**Homo sapiens CACYBP (Calcyclin-binding protein) [Q9HB71] (entries 1 to 247 of 1237)**

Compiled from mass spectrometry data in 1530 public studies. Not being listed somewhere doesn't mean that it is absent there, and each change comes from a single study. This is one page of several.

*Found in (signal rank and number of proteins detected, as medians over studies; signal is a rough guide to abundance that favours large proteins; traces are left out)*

OPM-2 cells: rank 75 of 8100 (1 study)
LP-1 cells: rank 96 of 8100 (1 study)
BeWo b30 cells: rank 91 of 4000 (1 study)
lymphoma cell lines: rank 140 of 9100 (1 study)
Flp-In T-REx 293 cells: rank 150 of 8300 (1 study)
OCI cells: rank 92 of 2900 (1 study)
OV81.2 cells: rank 150 of 7200 (1 study)
NBL-S cells: rank 110 of 3900 (1 study)
A2780 cells: rank 140 of 6100 (4 studies, 67 to 380)
NT2-D1 cells: rank 120 of 4800 (1 study)
HFFF2 cells (Homo sapiens with Human betaherpesvirus 5): rank 160 of 6800 (1 study)
NLF cells: rank 120 of 3600 (1 study)
RKO cells: rank 140 of 5200 (9 studies, middle half 140 to 170)
MD55A3 cells: rank 170 of 7700 (1 study)
MFM223 and MDA-MB-231 cells: rank 160 of 6900 (1 study)
ES-2 cells: rank 140 of 4800 (1 study)
1321N1 cells: rank 210 of 11000 (1 study)
QH cells: rank 130 of 3500 (1 study)
mammary epithelial and breast cancer cell lines: rank 140 of 4300 (1 study)
HEK293A cells: rank 140 of 4400 (1 study)
OECM-1 cells: rank 180 of 6700 (1 study)
LM3 cells: rank 160 of 5300 (1 study)
HLE-B3 cells: rank 160 of 4600 (1 study)
SK-MEL-239 cells: rank 160 of 4700 (1 study)
HUVEC-CS cells: rank 190 of 5900 (1 study)
K562 cells: rank 190 of 5900 (23 studies, middle half 120 to 290)
RC-K8 cells: rank 220 of 7800 (1 study)
UT-7 cells: rank 200 of 5900 (1 study)
SKM-1 cells: rank 200 of 6000 (1 study)
IGROV1 cells: rank 180 of 5200 (1 study)
CHME3 cells: rank 160 of 3800 (1 study)
OVSAHO cells: rank 180 of 5000 (1 study)
RPMI-8226 cells: rank 180 of 4900 (3 studies, 180 to 600)
GP2d cells: rank 210 of 6200 (1 study)
cancer cell lines: rank 220 of 6900 (2 studies, 140 to 300)
trophectoderm-like cells: rank 250 of 8600 (1 study)
COR-L24 cells: rank 250 of 8500 (1 study)
Jurkat cells: rank 190 of 5000 (20 studies, middle half 140 to 270)
LS174T cells: rank 190 of 4700 (2 studies, 81 to 300)
HCC1937 cells: rank 180 of 4100 (1 study)
JHOC-5 cells: rank 230 of 6900 (2 studies, 120 to 340)
fibroblasts (Homo sapiens with human cytomegalovirus): rank 230 of 6600 (1 study)
NT2 cells: rank 220 of 6100 (2 studies, 200 to 240)
NIH:OVCAR-3 cells: rank 200 of 4900 (1 study)
SeAx cells: rank 170 of 3500 (1 study)
T-ALL cells: rank 200 of 4800 (2 studies, 190 to 200)
double-positive cells: rank 220 of 5800 (1 study)
Huh7 cells (Homo sapiens with SARS coronavirus): rank 230 of 6500 (1 study)
SIG-M5 cells: rank 220 of 5800 (1 study)
HEK293T cells (Homo sapiens with Human immunodeficiency virus 1): rank 83 of 800 (1 study)
KCNR cells: rank 280 of 8700 (1 study)
AC16 cells (Homo sapiens with Severe acute respiratory syndrome coronavirus 2): rank 200 of 4400 (1 study)
KG-1 cells: rank 230 of 6000 (1 study)
A549 cells (Homo sapiens with Simian adenovirus Y25 with Severe acute respiratory syndrome coronavirus 2): rank 240 of 6400 (1 study)
Caki-1 cells: rank 140 of 2200 (3 studies, 22 to 370)
A431 cells: rank 240 of 6200 (4 studies, 130 to 820)
THP-1 cells (Homo sapiens with Semliki Forest virus): rank 220 of 4900 (1 study)
telencephalic organoids: rank 240 of 5900 (1 study)
ChiPS4 cells: rank 200 of 3900 (1 study)
A375 cells: rank 240 of 5600 (16 studies, middle half 190 to 340)
CCRF-CEM cells: rank 190 of 3600 (1 study)
HEK293T cells (Homo sapiens with Human immunodeficiency virus 2): rank 91 of 820 (1 study)
U1 cells (Homo sapiens with Human immunodeficiency virus 1): rank 260 of 6400 (1 study)
WM-266-4 cells: rank 160 of 2500 (1 study)
neurons: rank 250 of 5800 (1 study)
JeKo-1 cells: rank 250 of 5500 (1 study)
HD-MB03 cells: rank 220 of 4300 (2 studies, 150 to 300)
MAST109 cells: rank 320 of 8700 (1 study)
293T cells (Homo sapiens with Severe acute respiratory syndrome coronavirus 2): rank 300 of 7600 (1 study)
BT-474 cells: rank 260 of 5800 (4 studies, 120 to 1300)
HCT-15 cells: rank 260 of 5900 (2 studies, 240 to 290)
SH-SY5Y cells: rank 290 of 7100 (16 studies, middle half 230 to 390)
GAMG cells: rank 290 of 7000 (2 studies, 140 to 440)
neural progenitor cells: rank 270 of 5700 (5 studies, 150 to 840)
amygdala: rank 150 of 1700 (1 study)
ALL-SIL cells: rank 200 of 3300 (1 study)
HK-2 cells (Homo sapiens with Severe acute respiratory syndrome coronavirus 2): rank 230 of 4300 (1 study)
B-ALL cells: rank 150 of 1800 (1 study)
induced pluripotent stem cells: rank 300 of 7000 (20 studies, middle half 270 to 570)
PL-21 cells: rank 270 of 5700 (1 study)
Mast97 cells: rank 330 of 8700 (1 study)
LOUCY cells: rank 220 of 3600 (1 study)
HEL92.1.7 cells: rank 270 of 5800 (1 study)
NALM-6 cells: rank 320 of 8100 (1 study)
KARPAS-45 cells: rank 210 of 3400 (1 study)
KMS-34 cells: rank 250 of 4700 (1 study)
MEL202 R625G-DEG cells: rank 320 of 7900 (1 study)
BE(2)-C cells: rank 270 of 5400 (2 studies, 180 to 360)
PEER cells: rank 210 of 3400 (1 study)
DLD-1 cells: rank 230 of 3800 (9 studies, middle half 200 to 310)
SU-DIPGXIII cells: rank 190 of 2600 (1 study)
MOLT-16 cells: rank 220 of 3400 (1 study)
RS4;11 cells: rank 290 of 5800 (1 study)
BT-549 cells: rank 290 of 5900 (4 studies, 230 to 730)
Ewing sarcoma cells: rank 320 of 7300 (1 study)
OCI-AML3 cells: rank 250 of 4300 (3 studies, 190 to 280)
MM6 cells: rank 290 of 5900 (1 study)
A375R cells: rank 290 of 5600 (1 study)
neural stem cells: rank 350 of 8400 (2 studies, 320 to 380)
293T cells: rank 280 of 5400 (2 studies, 270 to 290)
Kasumi-1 cells: rank 260 of 4500 (3 studies, 240 to 330)
P12-ICHIKAWA cells: rank 220 of 3300 (1 study)
pluripotent stem cells: rank 290 of 5600 (1 study)
activated CD4+ T cells: rank 230 of 3400 (1 study)
ACHN cells: rank 230 of 3400 (1 study)
SKOV3-IP1 cells: rank 310 of 6300 (1 study)
HaCaT cells (Homo sapiens with Human alphaherpesvirus 1): rank 300 of 5800 (1 study)
NCI-H838 cells: rank 220 of 3100 (1 study)
SUIT-2 cells: rank 200 of 2300 (2 studies, 170 to 220)
Ishikawa cells: rank 300 of 5400 (2 studies, 220 to 370)
C1R cells: rank 190 of 2200 (1 study)
SK-N-BE(2)-C cells: rank 280 of 4700 (1 study)
HEK293 cells: rank 300 of 5300 (54 studies, middle half 210 to 520)
Mono-Mac-6 cells: rank 320 of 6000 (1 study)
HT-1080 cells: rank 300 of 5000 (5 studies, 220 to 480)
MM.1S cells: rank 310 of 5600 (8 studies, middle half 210 to 340)
NB1 cells: rank 380 of 8300 (2 studies, 270 to 490)
RD cells (Homo sapiens with Enterovirus A71): rank 210 of 2600 (1 study)
iPSC-derived dopaminergic neurons: rank 390 of 8800 (1 study)
THP-1 cells: rank 290 of 4600 (18 studies, middle half 250 to 480)
Huh7 xenograft tumor (Homo sapiens with Mus musculus): rank 280 of 4400 (1 study)
KM12L4a cells: rank 320 of 5600 (1 study)
143B cells: rank 280 of 4500 (1 study)
SW480 cells: rank 340 of 6500 (9 studies, middle half 260 to 410)
HEK293T cells: rank 290 of 4700 (50 studies, middle half 210 to 340)
SK-N-SH cells (Homo sapiens with Severe acute respiratory syndrome coronavirus 2): rank 290 of 4600 (1 study)
T-REx-293 cells: rank 360 of 7100 (2 studies, 250 to 470)
hematopoietic stem cells: rank 260 of 3500 (1 study)
OE19 cells: rank 250 of 3200 (1 study)
MDA-MB-468 cells: rank 330 of 5600 (5 studies, 180 to 1400)
SW480 and SW620 cells: rank 260 of 3700 (1 study)
MelJuSo cells: rank 310 of 5000 (2 studies, 190 to 440)
Panc-1 cells: rank 330 of 5600 (8 studies, middle half 260 to 500)
SW620 cells: rank 310 of 5000 (6 studies, 220 to 620)
Burkitt lymphoma tumor: rank 310 of 4900 (1 study)
Huh7 cells (Homo sapiens with Severe acute respiratory syndrome coronavirus 2): rank 340 of 5900 (2 studies, 140 to 540)
AsPC-1 cells: rank 280 of 4000 (3 studies, 220 to 380)
HSB-2 cells: rank 260 of 3300 (1 study)
A549 cells (Homo sapiens with Severe acute respiratory syndrome coronavirus 2): rank 280 of 4100 (4 studies, 190 to 820)
A549 cells (Homo sapiens with Influenza A virus): rank 370 of 7100 (4 studies, 270 to 840)
PANC-1 and stellate cell co-culture: rank 210 of 2200 (1 study)
LS180 cells: rank 460 of 11000 (1 study)
low-grade serous ovarian cancer cells: rank 260 of 3400 (1 study)
OVCAR-8 cells: rank 350 of 6000 (3 studies, 200 to 370)
EOL-1 cells: rank 340 of 5900 (1 study)
HCT116 cells: rank 320 of 5100 (34 studies, middle half 220 to 440)
Calu-3 cells (Homo sapiens with Severe acute respiratory syndrome coronavirus 2): rank 390 of 7400 (4 studies, 300 to 1200)
MIA PaCa-2 cells: rank 320 of 5100 (13 studies, middle half 260 to 360)
cultured cancer cells: rank 420 of 8300 (1 study)
SUIT-2.028 cells: rank 190 of 1700 (1 study)
H1299 cells: rank 390 of 7300 (3 studies, 210 to 560)
GSC456 glioblastoma stem cells: rank 380 of 7000 (1 study)
HPB-ALL cells: rank 260 of 3200 (1 study)
OCI-AML2 cells: rank 330 of 5200 (2 studies, 300 to 360)
ovarian clear cell carcinoma cells: rank 360 of 6100 (1 study)
A549-ACE2 cells: rank 350 of 5700 (3 studies, 330 to 390)
PLB-985 cells: rank 360 of 5900 (1 study)
testis: rank 350 of 5700 (1 study)
SUP-T1 cells: rank 240 of 2700 (2 studies)
SK-N-BE(2) cells (Homo sapiens with Human alphaherpesvirus 3): rank 350 of 5600 (1 study)
A549 cells (Homo sapiens with Influenza B virus): rank 340 of 5300 (1 study)
SK-N-SH cells (Homo sapiens with West Nile virus): rank 260 of 3200 (1 study)
SK-N-BE(2) cells: rank 380 of 6600 (2 studies, 340 to 420)
OCI-Ly1 cells: rank 420 of 7900 (1 study)
iPSC-derived cardiomyocyte differentiation culture: rank 310 of 4400 (1 study)
H4 neuroglioma cells: rank 280 of 3500 (1 study)
RCC4 cells: rank 380 of 6300 (1 study)
OE33 cells: rank 330 of 4600 (2 studies, 100 to 550)
germinal vesicle oocytes: rank 380 of 6000 (1 study)
imBMEP-A cells: rank 290 of 3500 (1 study)
MV4-11 cells: rank 390 of 6300 (6 studies, 150 to 980)
SK-N-SH cells (Homo sapiens with Japanese encephalitis virus): rank 280 of 3200 (1 study)
microglia: rank 420 of 7200 (1 study)
fibroblasts (Homo sapiens with Murine respirovirus): rank 420 of 7300 (1 study)
HAP1 cells: rank 410 of 7000 (12 studies, middle half 270 to 530)
T cells: rank 300 of 3700 (7 studies, 110 to 680)
A549-ACE2 cells (Homo sapiens with Severe acute respiratory syndrome-related coronavirus): rank 370 of 5700 (1 study)
renal proximal tubular epithelial cells (Homo sapiens with BK polyomavirus): rank 430 of 7500 (1 study)
HEK293 Flp-In cells: rank 460 of 8400 (1 study)
OCI-AML5 cells: rank 380 of 5900 (1 study)
tumor pericytes: rank 370 of 5600 (1 study)
H226 cells: rank 280 of 3100 (1 study)
trophectoderm stem cells: rank 270 of 3000 (1 study)
HMEC-1 cells: rank 290 of 3300 (1 study)
LUHMES cells: rank 340 of 4700 (2 studies, 250 to 440)
H460 cells: rank 350 of 4800 (2 studies, 82 to 620)
iPSC-derived midbrain progenitor cells: rank 420 of 6700 (1 study)
A549-ACE2 cells (Homo sapiens with Severe acute respiratory syndrome coronavirus 2): rank 380 of 5700 (3 studies, 370 to 410)
colon cancer cells: rank 400 of 6100 (1 study)
A1847 cells: rank 340 of 4400 (1 study)
SK-HEP-1 cells: rank 310 of 3600 (1 study)
MKN cells: rank 240 of 2200 (1 study)
ME-1 cells: rank 390 of 5800 (1 study)
SD-1 cells: rank 390 of 5700 (1 study)
ECRF24 cells: rank 300 of 3300 (1 study)
QBI-293 cells: rank 430 of 7000 (1 study)
SK-OV-3 cells: rank 300 of 3400 (6 studies, 99 to 570)
HL-60 cells: rank 320 of 3800 (5 studies, 240 to 630)
22Rv1 cells: rank 370 of 5100 (9 studies, middle half 290 to 400)
Ewing sarcoma xenograft tumors (Homo sapiens with Mus musculus): rank 390 of 5600 (1 study)
Caco-2 cells (Homo sapiens with Severe acute respiratory syndrome coronavirus 2): rank 370 of 5100 (4 studies, 220 to 970)
renal proximal tubular epithelial cells: rank 450 of 7500 (1 study)
embryoid bodies: rank 450 of 7200 (1 study)
SW1990 cells: rank 440 of 7000 (1 study)
SUM159PT cells: rank 390 of 5600 (6 studies, 220 to 1600)
KURAMOCHI cells: rank 380 of 5100 (1 study)
ML-2 cells: rank 410 of 5800 (1 study)
SK-MEL-2 cells: rank 430 of 6600 (1 study)
SCaBER cells: rank 390 of 5400 (1 study)
Huh7 cells: rank 450 of 7000 (12 studies, middle half 370 to 530)
iPSC-derived midbrain dopaminergic neurons: rank 440 of 6800 (2 studies, 360 to 520)
H9 embryonic stem cells: rank 360 of 4600 (1 study)
HBEC3-KT cells: rank 370 of 4600 (1 study)
IMR-32 cells: rank 300 of 3200 (1 study)
SK-N-SH cells: rank 310 of 3300 (1 study)
RPTEC/TERT1 cells: rank 310 of 3300 (2 studies, 240 to 380)
OVCAR-3 cells: rank 470 of 7300 (3 studies, 300 to 990)
Ramos cells: rank 370 of 4500 (5 studies, 300 to 440)
Huh7 cells (Homo sapiens with MERS coronavirus): rank 460 of 6900 (1 study)
AC16 cells: rank 440 of 6500 (2 studies, 240 to 640)
BEAS-2B cells: rank 400 of 5100 (2 studies, 390 to 400)
A549-hACE2 cells (Homo sapiens with Severe acute respiratory syndrome coronavirus 2): rank 450 of 6700 (1 study)
2-cell embryo: rank 430 of 6100 (1 study)
Huh-7 Lunet cells: rank 290 of 2700 (1 study)
LNCaP AI cells: rank 460 of 6700 (1 study)
DAOY cells: rank 430 of 5900 (2 studies, 300 to 550)
HT-29 cells: rank 470 of 7100 (6 studies, 270 to 910)
neuroblastoma cells: rank 220 of 1600 (3 studies, 69 to 270)
KM12SM cells: rank 460 of 6700 (1 study)
AGS cells: rank 410 of 5300 (3 studies, 400 to 830)
Caki-2 cells: rank 260 of 2100 (2 studies, 240 to 280)
A549-hACE2 cells: rank 460 of 6700 (1 study)
N/TERT keratinocytes: rank 390 of 4700 (1 study)
MOLM-13 cells: rank 400 of 4800 (4 studies, 380 to 650)
U2OS cells: rank 400 of 4800 (20 studies, middle half 270 to 730)
U937 cells: rank 420 of 5400 (6 studies, 230 to 890)
patient-derived glioblastoma cells: rank 370 of 4100 (1 study)
Calu-3 cells: rank 490 of 7400 (2 studies, 360 to 630)
RD cells: rank 500 of 7700 (2 studies, 380 to 630)
HFFF-TERT fibroblasts (Homo sapiens with Human betaherpesvirus 5): rank 480 of 7000 (2 studies, 340 to 630)
2102Ep cells: rank 330 of 3200 (1 study)
NCI-H1568 cells: rank 490 of 7200 (1 study)
cultured breast cell line: rank 490 of 6900 (1 study)
MDA-MB-415 cells: rank 370 of 4000 (1 study)
SET-2 cells: rank 450 of 5900 (1 study)
PL45 cells: rank 290 of 2500 (1 study)
SaOS-2 cells: rank 430 of 5400 (2 studies, 350 to 520)